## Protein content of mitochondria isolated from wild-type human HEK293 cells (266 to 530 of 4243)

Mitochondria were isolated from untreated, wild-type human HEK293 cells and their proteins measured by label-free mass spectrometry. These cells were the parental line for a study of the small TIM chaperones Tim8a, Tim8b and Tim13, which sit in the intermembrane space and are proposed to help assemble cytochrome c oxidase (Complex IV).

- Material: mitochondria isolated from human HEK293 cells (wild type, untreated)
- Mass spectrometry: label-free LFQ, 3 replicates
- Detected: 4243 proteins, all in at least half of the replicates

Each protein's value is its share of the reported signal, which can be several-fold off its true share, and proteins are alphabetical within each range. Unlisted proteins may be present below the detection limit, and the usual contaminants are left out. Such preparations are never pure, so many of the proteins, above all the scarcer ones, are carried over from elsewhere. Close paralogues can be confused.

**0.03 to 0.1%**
Alanine--tRNA ligase, mitochondrial (AARS2): known location: mitochondrion; ATP-binding cassette sub-family B member 10, mitochondrial (ABCB10): known location: mitochondrion; Iron-sulfur clusters transporter ABCB7, mitochondrial (ABCB7): known location: mitochondrion; ATP-binding cassette sub-family D member 3 (ABCD3): known location: peroxisome; Palmitoyl-protein thioesterase ABHD10, mitochondrial (ABHD10): known location: mitochondrion; Complex I assembly factor ACAD9, mitochondrial (ACAD9): known location: mitochondrion; Short/branched chain specific acyl-CoA dehydrogenase, mitochondrial (ACADSB): known location: mitochondrion; ATP-citrate synthase (ACLY): known location: cytoplasm and cytosol; Acyl-coenzyme A thioesterase 1 (ACOT1): known location: cytoplasm and cytosol; Acyl-coenzyme A thioesterase 13 (ACOT13): known location: cytoplasm and cytosol; Acyl-coenzyme A thioesterase 9, mitochondrial (ACOT9): known location: mitochondrion; Fatty acid CoA ligase Acsl3 (ACSL3): known location: mitochondrion and peroxisome; Long-chain-fatty-acid--CoA ligase 4 (ACSL4): known location: mitochondrion and peroxisome; Alkyldihydroxyacetonephosphate synthase, peroxisomal (AGPS): known location: peroxisome; GTP:AMP phosphotransferase AK3, mitochondrial (AK3): known location: mitochondrion; Adenylate kinase 4, mitochondrial (AK4): known location: mitochondrion; Aldehyde dehydrogenase family 3 member A2 (ALDH3A2): known location: microsome membrane and endoplasmic reticulum.
Succinate-semialdehyde dehydrogenase, mitochondrial (ALDH5A1): known location: mitochondrion; Methylmalonate-semialdehyde/malonate-semialdehyde dehydrogenase [acylating], mitochondrial (ALDH6A1): known location: mitochondrion; 4-trimethylaminobutyraldehyde dehydrogenase (ALDH9A1): known location: cytoplasm and cytosol; AP-2 complex subunit alpha-1 (AP2A1): known location: cell membrane and membrane; ADP-ribosylation factor 1 (ARF1/ARF3): known location: Golgi and synapse; Plasma membrane calcium-transporting ATPase 1 (ATP2B1): known location: cell membrane and basolateral cell membrane; ATP synthase subunit epsilon-like protein, mitochondrial (ATP5F1EP2/ATP5F1E): known location: mitochondrion; ATP synthase F(0) complex subunit f, mitochondrial (ATP5MF): known location: mitochondrion; V-type proton ATPase catalytic subunit A (ATP6V1A): known location: cytoplasm and cytosol; ATP synthase mitochondrial F1 complex assembly factor 1 (ATPAF1): known location: mitochondrion; B-cell receptor-associated protein 31 (BCAP31): known location: endoplasmic reticulum; 2-oxoisovalerate dehydrogenase subunit alpha, mitochondrial (BCKDHA): known location: mitochondrion; Mitochondrial chaperone BCS1 (BCS1L): known location: mitochondrion; Calumenin (CALU): known location: endoplasmic reticulum and Golgi; Probable cysteine--tRNA ligase, mitochondrial (CARS2): known location: mitochondrion; PAT complex subunit CCDC47 (CCDC47): known location: endoplasmic reticulum and rough endoplasmic reticulum membrane; T-complex protein 1 subunit delta (CCT4): known location: cytoplasm and melanosome.
T-complex protein 1 subunit zeta (CCT6A): known location: cytoplasm; T-complex protein 1 subunit eta (CCT7): known location: cytoplasm; MICOS complex subunit MIC19 (CHCHD3): known location: mitochondrion and cytoplasm; ATP-dependent Clp protease proteolytic subunit, mitochondrial (CLPP): known location: mitochondrion; 2',3'-cyclic-nucleotide 3'-phosphodiesterase (CNP): known location: membrane and melanosome; Protein canopy homolog 2 (CNPY2): known location: endoplasmic reticulum; Cytochrome c oxidase assembly factor 6 homolog (COA6): known location: mitochondrion; Cytochrome c oxidase assembly factor 7 (COA7): known location: mitochondrion; Catechol O-methyltransferase (COMT): known location: cytoplasm and cell membrane; Atypical kinase COQ8A, mitochondrial (COQ8A): known location: mitochondrion; Cytochrome c oxidase subunit 7A2, mitochondrial (COX7A2): known location: mitochondrion; Probable serine carboxypeptidase CPVL (CPVL); Cartilage-associated protein (CRTAP): known location: secreted and extracellular space; Quinone oxidoreductase (CRYZ): known location: cytoplasm; Catenin alpha-1 (CTNNA1): known location: cytoplasm and cytoskeleton; Cathepsin B (CTSB): known location: lysosome and melanosome; Dipeptidyl peptidase 1 (CTSC): known location: lysosome.
Cathepsin D (CTSD): known location: lysosome and melanosome; Lipoamide acyltransferase component of branched-chain alpha-keto acid dehydrogenase complex, mitochondrial (DBT): known location: mitochondrion; L-xylulose reductase (DCXR): known location: membrane; Spliceosome RNA helicase DDX39B (DDX39B): known location: nucleus and cytoplasm; ATP-dependent RNA helicase DDX3X (DDX3X/DDX3Y): known location: cell membrane and nucleus; Probable ATP-dependent RNA helicase DDX5 (DDX5): known location: nucleus and nucleolus; ATP-dependent RNA helicase A (DHX9): known location: nucleus and nucleoplasm; Diablo IAP-binding mitochondrial protein (DIABLO): known location: mitochondrion and cytoplasm; DnaJ homolog subfamily A member 3, mitochondrial (DNAJA3): known location: mitochondrion and cytoplasm; DnaJ homolog subfamily C member 11 (DNAJC11): known location: mitochondrion; Desmoplakin (DSP): known location: cell junction and desmosome; Nondiscriminating glutamyl-tRNA synthetase EARS2, mitochondrial (EARS2): known location: mitochondrion; Enoyl-CoA delta isomerase 1, mitochondrial (ECI1): known location: mitochondrion; Enoyl-CoA delta isomerase 2 (ECI2): known location: mitochondrion and peroxisome; Elongation factor 1-gamma (EEF1G); ER membrane protein complex subunit 1 (EMC1): known location: endoplasmic reticulum; Band 4.1-like protein 3 (EPB41L3): known location: cytoplasm and cytoskeleton.
Bifunctional glutamate/proline--tRNA ligase (EPRS1): known location: cytoplasm and cytosol; Extended synaptotagmin-1 (ESYT1): known location: endoplasmic reticulum and cell membrane; FAS-associated factor 2 (FAF2): known location: cytoplasm and lipid droplet; FAST kinase domain-containing protein 2, mitochondrial (FASTKD2): known location: mitochondrion; FAST kinase domain-containing protein 5, mitochondrial (FASTKD5): known location: mitochondrion; Squalene synthase (FDFT1): known location: endoplasmic reticulum; NADPH:adrenodoxin oxidoreductase, mitochondrial (FDXR): known location: mitochondrion; Ferrochelatase, mitochondrial (FECH): known location: mitochondrion; Acidic fibroblast growth factor intracellular-binding protein (FIBP): known location: nucleus and endomembrane system; Flotillin-1 (FLOT1): known location: cell membrane and endosome; Flotillin-2 (FLOT2): known location: cell membrane and membrane; Glutaryl-CoA dehydrogenase, mitochondrial (GCDH): known location: mitochondrion; Rab GDP dissociation inhibitor beta (GDI2): known location: cytoplasm and membrane; Glycine dehydrogenase (decarboxylating), mitochondrial (GLDC): known location: mitochondrion; Glutaredoxin-related protein 5, mitochondrial (GLRX5): known location: mitochondrion; Guanine nucleotide-binding protein G(i) subunit alpha-2 (GNAI2): known location: cytoplasm and cytoskeleton; General transcription factor II-I (GTF2I): known location: cytoplasm and nucleus.
Histone H2B type 1-J (H2BC11): known location: nucleus and chromosome; Histidine--tRNA ligase, mitochondrial (HARS2): known location: mitochondrion; Vigilin (HDLBP): known location: cytoplasm and nucleus; Beta-hexosaminidase subunit beta (HEXB): known location: lysosome and cytoplasmic vesicle; 3-hydroxyisobutyryl-CoA hydrolase, mitochondrial (HIBCH): known location: mitochondrion; Hexokinase-1 (HK1): known location: mitochondrion and cytoplasm; Heterogeneous nuclear ribonucleoprotein A3 (HNRNPA3): known location: nucleus; Heterogeneous nuclear ribonucleoprotein D0 (HNRNPD): known location: nucleus and cytoplasm; Heterogeneous nuclear ribonucleoprotein H (HNRNPH1): known location: nucleus and nucleoplasm; Heterogeneous nuclear ribonucleoprotein K (HNRNPK): known location: cytoplasm and nucleus; Heterogeneous nuclear ribonucleoprotein L (HNRNPL): known location: nucleus and nucleoplasm; Very-long-chain 3-oxoacyl-CoA reductase (HSD17B12): known location: endoplasmic reticulum; Hypoxia up-regulated protein 1 (HYOU1): known location: endoplasmic reticulum; Isocitrate dehydrogenase [NADP], mitochondrial (IDH2): known location: mitochondrion; Importin-5 (IPO5): known location: cytoplasm and nucleus; Integrin beta-1 (ITGB1): known location: cell membrane and cell projection; Junction plakoglobin (JUP): known location: cell junction and adherens junction.
Importin subunit beta-1 (KPNB1): known location: cytoplasm and nucleus; Keratin, type II cytoskeletal 8 (KRT8): known location: cytoplasm and nucleus; Lysosome-associated membrane glycoprotein 1 (LAMP1): known location: lysosome and endosome membrane; Leucine--tRNA ligase, mitochondrial (LARS2): known location: mitochondrion; L-lactate dehydrogenase A chain (LDHA): known location: cytoplasm; Protein ERGIC-53 (LMAN1): known location: endoplasmic reticulum and Golgi; Vesicular integral-membrane protein VIP36 (LMAN2): known location: endoplasmic reticulum and Golgi; Lamin-B1 (LMNB1): known location: nucleus; Complex III assembly factor LYRM7 (LYRM7): known location: mitochondrion; Matrin-3 (MATR3): known location: nucleus; Malonyl-CoA-acyl carrier protein transacylase, mitochondrial (MCAT): known location: mitochondrion; Transport and Golgi organization protein 1 homolog (MIA3): known location: endoplasmic reticulum; Mitochondrial intermediate peptidase (MIPEP): known location: mitochondrion; Proliferation marker protein Ki-67 (MKI67): known location: chromosome and nucleus; Methylmalonyl-CoA mutase, mitochondrial (MMUT): known location: mitochondrion and cytoplasm; Mannosyl-oligosaccharide glucosidase (MOGS): known location: endoplasmic reticulum; Myosin phosphatase Rho-interacting protein (MPRIP): known location: cytoplasm and cytoskeleton.
Large ribosomal subunit protein uL1m (MRPL1): known location: mitochondrion; Large ribosomal subunit protein uL10m (MRPL10): known location: mitochondrion; Large ribosomal subunit protein uL11m (MRPL11): known location: mitochondrion; Large ribosomal subunit protein uL13m (MRPL13): known location: mitochondrion; Large ribosomal subunit protein uL16m (MRPL16): known location: mitochondrion; Large ribosomal subunit protein bL17m (MRPL17): known location: mitochondrion; Large ribosomal subunit protein bL19m (MRPL19): known location: mitochondrion; Large ribosomal subunit protein uL24m (MRPL24): known location: mitochondrion; Large ribosomal subunit protein bL28m (MRPL28): known location: mitochondrion; Large ribosomal subunit protein uL3m (MRPL3): known location: mitochondrion; Large ribosomal subunit protein mL38 (MRPL38): known location: mitochondrion; Large ribosomal subunit protein mL43 (MRPL43): known location: mitochondrion; Large ribosomal subunit protein mL44 (MRPL44): known location: mitochondrion; Large ribosomal subunit protein mL45 (MRPL45): known location: mitochondrion; Large ribosomal subunit protein mL46 (MRPL46): known location: mitochondrion; Large ribosomal subunit protein uL29m (MRPL47): known location: mitochondrion; Large ribosomal subunit protein mL49 (MRPL49): known location: mitochondrion.
Large ribosomal subunit protein mL50 (MRPL50): known location: mitochondrion; Large ribosomal subunit protein mL53 (MRPL53): known location: mitochondrion; Large ribosomal subunit protein bL9m (MRPL9): known location: mitochondrion; Small ribosomal subunit protein mS40 (MRPS18B): known location: mitochondrion; Small ribosomal subunit protein uS2m (MRPS2): known location: mitochondrion; Small ribosomal subunit protein mS23 (MRPS23): known location: mitochondrion; Large ribosomal subunit protein mL65 (MRPS30): known location: mitochondrion; Small ribosomal subunit protein mS31 (MRPS31): known location: mitochondrion; Small ribosomal subunit protein mS34 (MRPS34): known location: mitochondrion; Small ribosomal subunit protein mS35 (MRPS35): known location: mitochondrion; Small ribosomal subunit protein uS5m (MRPS5): known location: mitochondrion; Small ribosomal subunit protein uS9m (MRPS9): known location: mitochondrion; Mitochondrial carrier homolog 2 (MTCH2): known location: mitochondrion; C-1-tetrahydrofolate synthase, cytoplasmic (MTHFD1): known location: cytoplasm; Poly(A) RNA polymerase, mitochondrial (MTPAP): known location: cytoplasm and mitochondrion; Metaxin-1 (MTX1): known location: membrane and mitochondrion; Metaxin-2 (MTX2): known location: mitochondrion.
Myosin regulatory light chain 12A (MYL12A/MYL12B/MYL9); Unconventional myosin-Ib (MYO1B); Unconventional myosin-Ic (MYO1C): known location: cytoplasm and nucleus; Unconventional myosin-Id (MYO1D): known location: cytoplasm and perikaryon; NAD kinase 2, mitochondrial (NADK2): known location: mitochondrion; Nucleolin (NCL): known location: nucleus and nucleolus; NADH dehydrogenase [ubiquinone] 1 alpha subcomplex subunit 10, mitochondrial (NDUFA10): known location: mitochondrion; Cytochrome c oxidase subunit NDUFA4 (NDUFA4): known location: mitochondrion; NADH dehydrogenase [ubiquinone] 1 alpha subcomplex assembly factor 2 (NDUFAF2): known location: mitochondrion; NADH dehydrogenase [ubiquinone] 1 alpha subcomplex assembly factor 4 (NDUFAF4): known location: mitochondrion and membrane; NADH dehydrogenase [ubiquinone] 1 beta subcomplex subunit 10 (NDUFB10): known location: mitochondrion; NADH dehydrogenase [ubiquinone] 1 beta subcomplex subunit 9 (NDUFB9): known location: mitochondrion; NADH dehydrogenase [ubiquinone] iron-sulfur protein 5 (NDUFS5): known location: mitochondrion; NADH dehydrogenase [ubiquinone] iron-sulfur protein 7, mitochondrial (NDUFS7): known location: mitochondrion; NADH dehydrogenase [ubiquinone] iron-sulfur protein 8, mitochondrial (NDUFS8): known location: mitochondrion; Cysteine desulfurase (NFS1): known location: mitochondrion and cytoplasm; BOS complex subunit NOMO2 (NOMO2/NOMO3): known location: endoplasmic reticulum.
Sterol-4-alpha-carboxylate 3-dehydrogenase, decarboxylating (NSDHL): known location: endoplasmic reticulum and lipid droplet; Vesicle-fusing ATPase (NSF): known location: cytoplasm; 5'-nucleotidase domain-containing protein 2 (NT5DC2): known location: cytoplasm; Nuclear pore membrane glycoprotein 210 (NUP210): known location: nucleus and nuclear pore complex; OCIA domain-containing protein 1 (OCIAD1): known location: endosome; Proliferation-associated protein 2G4 (PA2G4): known location: cytoplasm and nucleus; Bifunctional phosphoribosylaminoimidazole carboxylase/phosphoribosylaminoimidazole succinocarboxamide synthetase (PAICS); Parkinson disease protein 7 (PARK7): known location: cell membrane and cytoplasm; Pyruvate carboxylase, mitochondrial (PC): known location: mitochondrion; Poly(rC)-binding protein 2 (PCBP2): known location: nucleus and cytoplasm; Profilin-1 (PFN1): known location: cytoplasm and cytoskeleton; Phosphoglycerate kinase 1 (PGK1): known location: cytoplasm and cytosol; 5'-3' exonuclease PLD3 (PLD3): known location: endoplasmic reticulum and lysosome; Procollagen-lysine,2-oxoglutarate 5-dioxygenase 1 (PLOD1): known location: rough endoplasmic reticulum membrane; Plastin-3 (PLS3): known location: cytoplasm; DNA-directed RNA polymerase, mitochondrial (POLRMT): known location: mitochondrion; Inorganic pyrophosphatase 2, mitochondrial (PPA2): known location: mitochondrion.
Serine/threonine-protein phosphatase PP1-gamma catalytic subunit (PPP1CC): known location: cytoplasm and nucleus; Peroxiredoxin-2 (PRDX2): known location: cytoplasm; Peroxiredoxin-5, mitochondrial (PRDX5): known location: mitochondrion and cytoplasm; DNA-dependent protein kinase catalytic subunit (PRKDC): known location: nucleus and nucleolus; Prosaposin (PSAP): known location: lysosome and secreted; Polypyrimidine tract-binding protein 1 (PTBP1): known location: nucleus; Prostaglandin E synthase 2 (PTGES2): known location: Golgi and cytoplasm; Tyrosine-protein phosphatase non-receptor type 13 (PTPN13): known location: cytoplasm and cytoskeleton; Peptidyl-tRNA hydrolase 2, mitochondrial (PTRH2): known location: mitochondrion; Pseudouridylate synthase 1 homolog (PUS1): known location: mitochondrion and nucleus; Ras-related protein Rab-11B (RAB11B/RAB11A): known location: recycling endosome membrane and cytoplasmic vesicle; Ran GTPase-activating protein 1 (RANGAP1): known location: cytoplasm and nucleus; Ras-related protein Rap-1b (RAP1B/RAP1BL): known location: cell membrane and cytoplasm; Radixin (RDX): known location: cell membrane and cytoplasm; Transforming protein RhoA (RHOA): known location: cell membrane and cytoplasm; Mitochondrial Rho GTPase 2 (RHOT2): known location: mitochondrion; Large ribosomal subunit protein uL16 (RPL10): known location: cytoplasm.
Large ribosomal subunit protein uL1 (RPL10A): known location: cytoplasm; Large ribosomal subunit protein eL13 (RPL13): known location: cytoplasm; Large ribosomal subunit protein uL22 (RPL17): known location: cytoplasm; Large ribosomal subunit protein uL23 (RPL23A): known location: cytoplasm and nucleus; Large ribosomal subunit protein eL27 (RPL27): known location: cytoplasm and cytosol; Large ribosomal subunit protein uL3 (RPL3): known location: nucleus and nucleolus; Large ribosomal subunit protein uL18 (RPL5): known location: cytoplasm and nucleus; Large ribosomal subunit protein uL30 (RPL7): known location: cytoplasm; Large ribosomal subunit protein uL10 (RPLP0/RPLP0P6): known location: nucleus and cytoplasm; Large ribosomal subunit protein P2 (RPLP2); Small ribosomal subunit protein uS5 (RPS2): known location: cytoplasm and nucleus; Ubiquitin-ribosomal protein eS31 fusion protein (RPS27A/UBA52/UBB/…): known location: cytoplasm and nucleus; Small ribosomal subunit protein uS3 (RPS3): known location: cytoplasm and nucleus; Small ribosomal subunit protein eS1 (RPS3A): known location: cytoplasm and nucleus; Small ribosomal subunit protein eS4, X isoform (RPS4X): known location: cytoplasm and nucleus; Small ribosomal subunit protein eS8 (RPS8): known location: cytoplasm and membrane; Small ribosomal subunit protein uS4 (RPS9): known location: cytoplasm and nucleus.
Small ribosomal subunit protein uS2 (RPSA): known location: cell membrane and cytoplasm; Protein S100-A10 (S100A10); Sorting and assembly machinery component 50 homolog (SAMM50): known location: mitochondrion and cytoplasm; Protein SCO2 homolog, mitochondrial (SCO2): known location: mitochondrion; Sterol carrier protein 2 (SCP2): known location: peroxisome and cytoplasm; Translocation protein SEC63 homolog (SEC63): known location: endoplasmic reticulum; Serpin H1 (SERPINH1): known location: endoplasmic reticulum; Splicing factor, proline- and glutamine-rich (SFPQ): known location: nucleus and cytoplasm; Monocarboxylate transporter 1 (SLC16A1): known location: cell membrane and basolateral cell membrane; Mitochondrial adenyl nucleotide antiporter SLC25A24 (SLC25A24): known location: mitochondrion; ADP/ATP translocase 1 (SLC25A4): known location: mitochondrion and membrane; Translocon-associated protein subunit delta (SSR4): known location: endoplasmic reticulum; Dolichyl-diphosphooligosaccharide--protein glycosyltransferase subunit STT3A (STT3A): known location: endoplasmic reticulum; Succinate--CoA ligase [ADP/GDP-forming] subunit alpha, mitochondrial (SUCLG1): known location: mitochondrion; ATP-dependent RNA helicase SUPV3L1, mitochondrial (SUPV3L1): known location: nucleus and mitochondrion; Heterogeneous nuclear ribonucleoprotein Q (SYNCRIP): known location: cytoplasm and microsome; Transgelin-2 (TAGLN2).
Threonine--tRNA ligase, mitochondrial (TARS2): known location: mitochondrion; T-complex protein 1 subunit alpha (TCP1): known location: cytoplasm and cytosol; Very-long-chain enoyl-CoA reductase (TECR): known location: endoplasmic reticulum; Mitochondrial import inner membrane translocase subunit Tim23 (TIMM23): known location: mitochondrion; Mitochondrial import inner membrane translocase subunit Tim8 A (TIMM8A): known location: mitochondrion; Mitochondrial import inner membrane translocase subunit Tim8 B (TIMM8B): known location: mitochondrion; Mitochondrial import inner membrane translocase subunit Tim9 (TIMM9): known location: mitochondrion; Transketolase (TKT); Talin-1 (TLN1): known location: cell projection and ruffle membrane; Transmembrane 9 superfamily member 3 (TM9SF3): known location: membrane; Mitochondrial import receptor subunit TOM22 homolog (TOMM22): known location: mitochondrion; Cellular tumor antigen p53 (TP53): known location: cytoplasm and nucleus; Triosephosphate isomerase (TPI1): known location: cytoplasm; E3 ubiquitin-protein ligase TRIM4 (TRIM4): known location: cytoplasm; Thiosulfate sulfurtransferase (TST): known location: mitochondrion; Tubulin beta chain (TUBB): known location: cytoplasm and cytoskeleton; Thioredoxin, mitochondrial (TXN2): known location: mitochondrion.
Thioredoxin domain-containing protein 5 (TXNDC5): known location: endoplasmic reticulum; Cytochrome b-c1 complex subunit 6, mitochondrial (UQCRH): known location: mitochondrion; Cytochrome b-c1 complex subunit 8 (UQCRQ): known location: mitochondrion; Utrophin (UTRN): known location: postsynaptic cell membrane and cytoplasm; Vesicle-associated membrane protein-associated protein A (VAPA): known location: endoplasmic reticulum and cell membrane; Synaptic vesicle membrane protein VAT-1 homolog (VAT1): known location: cytoplasm and mitochondrion; von Willebrand factor A domain-containing protein 8 (VWA8): known location: mitochondrion and peroxisome; ATP-dependent zinc metalloprotease YME1L1 (YME1L1): known location: mitochondrion; 14-3-3 protein zeta/delta (YWHAZ): known location: cytoplasm and melanosome; CAAX prenyl protease 1 homolog (ZMPSTE24): known location: endoplasmic reticulum and nucleus.